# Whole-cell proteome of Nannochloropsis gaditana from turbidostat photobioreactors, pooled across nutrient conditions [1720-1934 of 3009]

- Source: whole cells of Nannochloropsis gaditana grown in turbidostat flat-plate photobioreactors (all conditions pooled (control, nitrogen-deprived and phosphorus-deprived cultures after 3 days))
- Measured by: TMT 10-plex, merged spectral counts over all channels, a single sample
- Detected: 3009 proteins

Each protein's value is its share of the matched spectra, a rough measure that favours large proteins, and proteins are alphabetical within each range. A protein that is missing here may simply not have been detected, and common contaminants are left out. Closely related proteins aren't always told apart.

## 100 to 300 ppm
{"Gene": "ACAT", "Description": "Acetyl-CoA C-acetyltransferase"}
{"Gene": "atpI", "Description": "ATP synthase subunit a, chloroplastic"}
{"Gene": "BIG1", "Description": "Brefeldin a-inhibited guanine nucleotide-exchange protein 1"}
{"Gene": "clpN", "Description": "N-domain of Clp Chaperone"}
{"Gene": "CPC20", "Description": "Beta-adaptin-like protein a"}
{"Gene": "DXR", "Description": "1-deoxy-d-xylulose 5-phosphate reductoisomerase"}
{"Gene": "FLAD1", "Description": "FAD synthetase"}
{"Gene": "HDAC1_2", "Description": "Histone deacetylase"}
{"Gene": "HYDG", "Description": "Fe-Fe hydrogenase maturation protein"}
{"Gene": "Naga_100001g11", "Description": "Sad1/UNC domain containing protein"}
{"Gene": "Naga_100001g131", "Description": "Uncharacterized protein"}
{"Gene": "Naga_100001g192", "Description": "5-enolpyruvylshikimate-3-phosphate synthase"}
{"Gene": "Naga_100001g88", "Description": "Mrna cap guanine-n7 methyltransferase 1-like protein"}
{"Gene": "Naga_100001g95", "Description": "Epidermal growth factor-like domain protein"}
{"Gene": "Naga_100002g77", "Description": "Protein phosphatase 1b2 53 kDa isoform"}
{"Gene": "Naga_100002g87", "Description": "Lysine-specific demethylase 5d"}
{"Gene": "Naga_100002g9", "Description": "Cdc25 protein"}
{"Gene": "Naga_100004g104", "Description": "F-actin-capping protein subunit beta"}
{"Gene": "Naga_100004g117", "Description": "Ddb1 and cul4-associated factor 7"}
{"Gene": "Naga_100004g149", "Description": "Mitochondrial 2-oxoglutarate malate carrier"}
{"Gene": "Naga_100004g166", "Description": "Pre-mrna-processing factor 6"}
{"Gene": "Naga_100004g167", "Description": "Aspartate kinase"}
{"Gene": "Naga_100004g32", "Description": "Heat shock protein"}
{"Gene": "Naga_100004g51", "Description": "Arginine serine-rich splicing factor"}
{"Gene": "Naga_100004g82", "Description": "Serine threonine protein"}
{"Gene": "Naga_100005g122", "Description": "Duf89 fructose bisphosphatase"}
{"Gene": "Naga_100005g85", "Description": "Glutathione peroxidase"}
{"Gene": "Naga_100006g106", "Description": "Deoxyribodipyrimidine photo-lyase"}
{"Gene": "Naga_100006g36", "Description": "3-hydroxybutyryl-dehydratase"}
{"Gene": "Naga_100006g78", "Description": "E3 ubiquitin-protein ligase upl6"}
{"Gene": "Naga_100008g54", "Description": "Uncharacterized protein"}
{"Gene": "Naga_100009g11", "Description": "Leukotriene a4 hydrolase"}
{"Gene": "Naga_100009g28", "Description": "Dna repair and transcription protein"}
{"Gene": "Naga_100009g91", "Description": "Wd repeat domain phosphoinositide-interacting protein 3"}
{"Gene": "Naga_100010g108", "Description": "Uncharacterized protein"}
{"Gene": "Naga_100010g30", "Description": "5-3 exoribonuclease 2"}
{"Gene": "Naga_100010g44", "Description": "Nuclear transport"}
{"Gene": "Naga_100010g74", "Description": "Microtubule-associated protein rp eb family member 1"}
{"Gene": "Naga_100011g73", "Description": "Fad dependent oxidoreductase"}
{"Gene": "Naga_100013g85", "Description": "Heat shock protein"}
{"Gene": "Naga_100014g81", "Description": "Uncharacterized protein"}
{"Gene": "Naga_100015g35", "Description": "Uncharacterized protein"}
{"Gene": "Naga_100015g60", "Description": "CTP synthase"}
{"Gene": "Naga_100016g14", "Description": "Pas-domain protein"}
{"Gene": "Naga_100017g56", "Description": "Dna-binding horma domain-containing protein"}
{"Gene": "Naga_100017g85", "Description": "Dihydroxy-2-butanone kinase"}
{"Gene": "Naga_100018g30", "Description": "Peptidyl-prolyl cis-trans isomerase fkbp8"}
{"Gene": "Naga_100019g7", "Description": "Alpha beta hydrolase fold-3 domain protein"}
{"Gene": "Naga_100019g76", "Description": "Uncharacterized protein"}
{"Gene": "Naga_100020g27", "Description": "Protein disulfide-isomerase"}
{"Gene": "Naga_100020g68", "Description": "DUF1995 domain-containing protein"}
{"Gene": "Naga_100020g69", "Description": "Hydrolase"}
{"Gene": "Naga_100021g26", "Description": "Ph-response regulator protein pala rim20"}
{"Gene": "Naga_100021g28", "Description": "Maleylacetate reductase"}
{"Gene": "Naga_100021g63", "Description": "Uncharacterized protein"}
{"Gene": "Naga_100022g36", "Description": "Transmembrane protein"}
{"Gene": "Naga_100022g51", "Description": "Uncharacterized protein"}
{"Gene": "Naga_100023g66", "Description": "Histidine acid"}
{"Gene": "Naga_100024g50", "Description": "Dna-directed rna polymerases ii 24 kDa"}
{"Gene": "Naga_100025g5", "Description": "Structural maintenance of chromosomes protein"}
{"Gene": "Naga_100026g38", "Description": "Iron-sulfur cluster scaffold protein nfu-like protein"}
{"Gene": "Naga_100027g14", "Description": "Glutaryl-mitochondrial"}
{"Gene": "Naga_100027g37", "Description": "Uncharacterized protein"}
{"Gene": "Naga_100028g41", "Description": "Telomeric repeat-binding factor"}
{"Gene": "Naga_100029g36", "Description": "Armadillo-like helical"}
{"Gene": "Naga_100029g44", "Description": "Amp deaminase 2"}
{"Gene": "Naga_100030g11", "Description": "Hybrid cluster protein"}
{"Gene": "Naga_100031g16", "Description": "Serine/threonine-protein phosphatase"}
{"Gene": "Naga_100032g20", "Description": "Uncharacterized protein"}
{"Gene": "Naga_100032g44", "Description": "Putative cleavage and polyadenylation specificity factor subunit 2"}
{"Gene": "Naga_100034g22", "Description": "Actin-like protein"}
{"Gene": "Naga_100035g30", "Description": "Aminoacyl-tRNA synthetase, class Ic"}
{"Gene": "Naga_100036g26", "Description": "Puff-specific protein bx42"}
{"Gene": "Naga_100037g16", "Description": "Serine-protein kinase atm"}
{"Gene": "Naga_100039g3", "Description": "GrpE nucleotide exchange factor"}
{"Gene": "Naga_100040g12", "Description": "Armadillo beta-catenin-like repeat-containing protein"}
{"Gene": "Naga_100040g22", "Description": "HIG1 domain-containing protein"}
{"Gene": "Naga_100041g39", "Description": "Dehydrogenase reductase sdr family member 12"}
{"Gene": "Naga_100041g9", "Description": "Uracil catabolism protein 4"}
{"Gene": "Naga_100042g19", "Description": "C2 membrane targeting protein"}
{"Gene": "Naga_100044g14", "Description": "Prefoldin"}
{"Gene": "Naga_100047g30", "Description": "Nad-dependent epimerase dehydratase"}
{"Gene": "Naga_100049g33", "Description": "DUF6816 domain-containing protein"}
{"Gene": "Naga_100050g15", "Description": "Protease do-like 9"}
{"Gene": "Naga_100053g22", "Description": "Atp-binding cassette sub-family g member 2"}
{"Gene": "Naga_100056g39", "Description": "Peptidase S54, rhomboid domain protein"}
{"Gene": "Naga_100060g13", "Description": "Cystatin b"}
{"Gene": "Naga_100060g20", "Description": "Arginine methyltransferase 4"}
{"Gene": "Naga_100060g32", "Description": "Exportin-5"}
{"Gene": "Naga_100060g9", "Description": "Uncharacterized protein"}
{"Gene": "Naga_100061g6", "Description": "Mitochondrial carrier protein"}
{"Gene": "Naga_100062g27", "Description": "DNA topoisomerase 2"}
{"Gene": "Naga_100063g20", "Description": "Ribosomal rna large subunit methyltransferase i"}
{"Gene": "Naga_100066g25", "Description": "Flavin monooxygenase FMO"}
{"Gene": "Naga_100069g14", "Description": "Uncharacterized protein"}
{"Gene": "Naga_100073g10", "Description": "Retinol dehydrogenase 13"}
{"Gene": "Naga_100074g17", "Description": "EGF-like region, conserved site"}
{"Gene": "Naga_100075g27", "Description": "Hydroxyacylglutathione hydrolase"}
{"Gene": "Naga_100076g15", "Description": "Oligosaccharyl transferase complex, subunit OST3/OST6"}
{"Gene": "Naga_100087g20", "Description": "D-aminoacid aminotransferase-like plp-dependent enzyme-like protein"}
{"Gene": "Naga_100089g12", "Description": "Guanylate-binding protein"}
{"Gene": "Naga_100093g2", "Description": "Polyketide synthase"}
{"Gene": "Naga_100093g7", "Description": "Replication factor c subunit 3"}
{"Gene": "Naga_100096g5", "Description": "Transmembrane protein 30a"}
{"Gene": "Naga_100100g4", "Description": "Didehydrogluconate reductase"}
{"Gene": "Naga_100101g19", "Description": "Sideroflexin 2"}
{"Gene": "Naga_100105g11", "Description": "Uncharacterized protein"}
{"Gene": "Naga_100105g7", "Description": "Magnesium h subunit"}
{"Gene": "Naga_100109g6", "Description": "Mpv17-like protein"}
{"Gene": "Naga_100113g10", "Description": "adenine phosphoribosyltransferase"}
{"Gene": "Naga_100113g9", "Description": "4-hydroxyphenylpyruvate dioxygenase"}
{"Gene": "Naga_100114g13", "Description": "Activating signal cointegrator 1 complex subunit 3"}
{"Gene": "Naga_100117g12", "Description": "Nucleic acid-binding protein"}
{"Gene": "Naga_100117g5", "Description": "Protein phosphatase 2 (Formerly 2a) regulatory subunit b"}
{"Gene": "Naga_100120g24", "Description": "ParB/Sulfiredoxin domain-containing protein"}
{"Gene": "Naga_100120g3", "Description": "Vacuolar iron family transporter"}
{"Gene": "Naga_100123g5", "Description": "Amine oxidase"}
{"Gene": "Naga_100125g4", "Description": "Glutamyl-tRNA reductase"}
{"Gene": "Naga_100125g6", "Description": "Gcn5-related n-acetyltransferase"}
{"Gene": "Naga_100126g17", "Description": "Short-chain dehydrogenase reductase sdr"}
{"Gene": "Naga_100130g12", "Description": "Cullin repeat-like-containing domain protein"}
{"Gene": "Naga_100134g1", "Description": "Phosphate dikinase"}
{"Gene": "Naga_100134g17", "Description": "Acetyl-hydrolase transferase"}
{"Gene": "Naga_100135g12", "Description": "Short-chain dehydrogenase reductase sdr"}
{"Gene": "Naga_100135g13", "Description": "STI1 domain-containing protein"}
{"Gene": "Naga_100138g6", "Description": "Glutathione s-transferase mu 1"}
{"Gene": "Naga_100138g7", "Description": "Uncharacterized protein"}
{"Gene": "Naga_100145g4", "Description": "Vesicle transport protein, Got1/SFT2"}
{"Gene": "Naga_100147g19", "Description": "Nuclear pore localization protein Npl4, ubiquitin-like domain protein"}
{"Gene": "Naga_100148g6", "Description": "Cas1p 10 TM acyl transferase domain protein"}
{"Gene": "Naga_100154g2", "Description": "Dna methyltransferase 1-associated protein 1"}
{"Gene": "Naga_100156g10", "Description": "Bulb-type lectin domain protein"}
{"Gene": "Naga_100159g6", "Description": "Epidermal retinol dehydrogenase 2"}
{"Gene": "Naga_100161g6", "Description": "Vacuolar protein sorting protein"}
{"Gene": "Naga_100162g1", "Description": "Acidocalcisomal pyrophosphatase"}
{"Gene": "Naga_100164g14", "Description": "Peroxiredoxin 1"}
{"Gene": "Naga_100165g15", "Description": "N-dimethylguanosine trna methyltransferase"}
{"Gene": "Naga_100173g2", "Description": "Urease"}
{"Gene": "Naga_100176g8", "Description": "Pentatricopeptide repeat containing protein"}
{"Gene": "Naga_100178g8", "Description": "Inositol polyphosphate phosphatase-like isoform cra_a"}
{"Gene": "Naga_100189g6", "Description": "Vacuolar protein sorting-associated protein 26"}
{"Gene": "Naga_100194g15", "Description": "Rna polymerase-associated protein ctr9"}
{"Gene": "Naga_100200g11", "Description": "Uncharacterized protein"}
{"Gene": "Naga_100204g2", "Description": "Signal recognition particle 54 kDa protein"}
{"Gene": "Naga_100217g9", "Description": "Myosin 29"}
{"Gene": "Naga_100241g4", "Description": "Lipase"}
{"Gene": "Naga_100248g6", "Description": "Splicing factor 3b subunit 2"}
{"Gene": "Naga_100260g2", "Description": "PX domain-containing protein"}
{"Gene": "Naga_100273g4", "Description": "Peptidyl-prolyl cis-trans isomerase"}
{"Gene": "Naga_100286g5", "Description": "Uncharacterized protein"}
{"Gene": "Naga_100306g3", "Description": "Photosystem II PsbP, oxygen evolving complex"}
{"Gene": "Naga_100310g7", "Description": "Tpr-repeat protein"}
{"Gene": "Naga_100330g1", "Description": "Heavy metal p-type atpase"}
{"Gene": "Naga_100339g2", "Description": "Uncharacterized protein"}
{"Gene": "Naga_100353g5", "Description": "Uncharacterized protein"}
{"Gene": "Naga_100361g5", "Description": "Rna binding protein"}
{"Gene": "Naga_100381g2", "Description": "Chromatin modifying protein 5"}
{"Gene": "Naga_100390g3", "Description": "Paired amphipathic helix protein sin3b"}
{"Gene": "Naga_100396g3", "Description": "Uncharacterized protein"}
{"Gene": "Naga_100416g4", "Description": "Thioredoxin"}
{"Gene": "Naga_100455g1", "Description": "Anamorsin homolog"}
{"Gene": "Naga_100472g5", "Description": "Chaperonin cpn10"}
{"Gene": "Naga_100500g4", "Description": "Histone deacetylase sin3 component"}
{"Gene": "Naga_100504g4", "Description": "Uncharacterized protein"}
{"Gene": "Naga_100529g1", "Description": "Fructokinase"}
{"Gene": "Naga_100529g6", "Description": "Lipase, class 3"}
{"Gene": "Naga_100556g1", "Description": "Short-chain dehydrogenase reductase sdr"}
{"Gene": "Naga_100582g1", "Description": "Fyve and coiled-coil domain-containing protein 1"}
{"Gene": "Naga_100648g1", "Description": "Uncharacterized protein"}
{"Gene": "Naga_100649g4", "Description": "Alpha-L-glutamate ligase-related protein ATP-grasp domain-containing protein"}
{"Gene": "Naga_100746g1", "Description": "Alpha-soluble nsf attachment protein"}
{"Gene": "Naga_100771g1", "Description": "DUF962 domain-containing protein"}
{"Gene": "Naga_100935g1", "Description": "Prefoldin subunit"}
{"Gene": "Naga_101041g1", "Description": "Uncharacterized protein"}
{"Gene": "Naga_101074g2", "Description": "peptidylprolyl isomerase"}
{"Gene": "Naga_101084g2", "Description": "Glutamate synthase"}
{"Gene": "Naga_101220g1", "Description": "Uncharacterized protein"}
{"Gene": "Naga_101400g1", "Description": "Uncharacterized protein"}
{"Gene": "Naga_101401g2", "Description": "NMT1/THI5-like protein"}
{"Gene": "Naga_101514g1", "Description": "Rna polymerase ii core subunit"}
{"Gene": "Naga_101670g3", "Description": "Peptidase A1 domain-containing protein"}
{"Gene": "Naga_101811g1", "Description": "Beta-ketoacyl synthase"}
{"Gene": "Naga_102106g1", "Description": "Uncharacterized protein"}
{"Gene": "Naga_103074g1", "Description": "Uncharacterized protein"}
{"Gene": "NDUFA5", "Description": "NADH dehydrogenase (Ubiquinone) 1 alpha subcomplex 5"}
{"Gene": "NGATSA_2018500", "Description": "Hnrnp arginine n-methyltransferase"}
{"Gene": "NGATSA_2037700", "Description": "Thiolase C-terminal domain-containing protein"}
{"Gene": "NGATSA_3000300", "Description": "UDP-glucose 4-epimerase"}
{"Gene": "NGATSA_3002100", "Description": "Atpase-like protein"}
{"Gene": "NGATSA_3003700", "Description": "Ras-related C3 botulinum toxin substrate 1"}
{"Gene": "NGATSA_3010500", "Description": "Coatomer protein subunit gamma"}
{"Gene": "NGATSA_3029800", "Description": "Gephyrin"}
{"Gene": "NGATSA_3044300", "Description": "Vesicle transport protein SEC22"}
{"Gene": "NGATSA_3055700", "Description": "Serine threonine protein phosphatase type 2a regulatory subunit a"}
{"Gene": "NGA_0125002", "Description": "Uncharacterized protein"}
{"Gene": "NGA_0131001", "Description": "Mfs transporter"}
{"Gene": "NGA_0207400", "Description": "Abc transporter atpase"}
{"Gene": "NGA_0243600", "Description": "26s protease regulatory subunit 7"}
{"Gene": "NGA_0248301", "Description": "Peptide methionine sulfoxide reductase"}
{"Gene": "NGA_0318700", "Description": "Beta-glucan synthesis-associated"}
{"Gene": "NGA_0334900", "Description": "Ferredoxin"}
{"Gene": "NGA_0355400", "Description": "Dead deah box rna"}
{"Gene": "NGA_0391901", "Description": "Uncharacterized protein"}
{"Gene": "NGA_0420002", "Description": "Glycine cleavage system h protein"}
{"Gene": "NGA_0460801", "Description": "Uncharacterized protein"}
{"Gene": "NGA_0514600", "Description": "Transmembrane protein"}
{"Gene": "NGA_0546800", "Description": "Uncharacterized protein"}
{"Gene": "NGA_0688410", "Description": "Soluble pyridine nucleotide transhydrogenase"}
{"Gene": "NGA_2073100", "Description": "4-hydroxy-4-methyl-2-oxoglutarate aldolase"}
{"Gene": "NGA_2109800", "Description": "Cyclase dehydrase"}
{"Gene": "NIRB", "Description": "NAD(P)H nitrate reductase"}
{"Gene": "PDXT", "Description": "Glutamine amidotransferase"}
{"Gene": "PK", "Description": "Serine threonine-protein kinase ctr1"}
{"Gene": "psbH", "Description": "Photosystem II reaction center protein H"}
{"Gene": "SNR20", "Description": "Golgi snap receptor complex member 2"}